## PP_2345 (PepSY domain-containing protein) in Pseudomonas putida

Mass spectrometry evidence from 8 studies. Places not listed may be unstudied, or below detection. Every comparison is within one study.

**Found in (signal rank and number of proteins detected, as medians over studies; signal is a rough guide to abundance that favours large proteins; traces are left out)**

- cultured cells  #1400 of 2100 (7 studies, 600 to 1800)

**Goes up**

- engineered Pseudomonas putida KT2440 strain grown in M9 minimal medium | L-malate added to D-alanine vs D-alanine alone | 2x (n=3)
- Pseudomonas putida KT2440 engineered strain 2595 | 24 h vs 8 h in deepwell plates | 1.6x (n=3)
- Pseudomonas putida KT2440 engineered strain 2595 | 24 h vs 8 h in tubes | 2.8x (n=3)
- Pseudomonas putida KT2440 isoprenol-producing CRISPRi strains | CRISPRi of PP_0813, PP_0814, PP_1769 vs control strain | 2.9x (n=3)
- Pseudomonas putida KT2440 CRISPRi strains engineered for isoprenol production | CRISPRi PP_0368+PP_0751+PP_0812 vs control strain | 5.2x (n=3)
- Pseudomonas putida KT2440 CRISPRi strains engineered for isoprenol production | CRISPRi PP_0368+PP_0751+PP_0813 vs control strain | 6.5x (n=3)
- Pseudomonas putida KT2440 CRISPRi strains engineered for isoprenol production | CRISPRi PP_0368+PP_0751+PP_4189 vs control strain | 5x (n=3)
- Pseudomonas putida KT2440 CRISPRi strains engineered for isoprenol production | CRISPRi PP_0368+PP_0812+PP_0813+PP_0815 vs control strain | 3.4x (n=3); this study has 7 more such comparisons

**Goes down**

- Pseudomonas putida KT2440 engineered strain 2595 | 48 h vs 8 h in deepwell plates | 8x (n=3)
- Pseudomonas putida KT2440 cells | 0.5 uM PQQ vs DMSO, start-phase culture | 2.2x (n=4)
- Pseudomonas putida KT2440 cells | 50 uM PQQ vs DMSO, start-phase culture | 6.2x (n=4)
- rhamnolipid-producing Pseudomonas putida JAG1 (KT2440 derivative) cells grown in M9 mineral medium | acetate vs glucose as sole carbon source | 1.6x (n=5)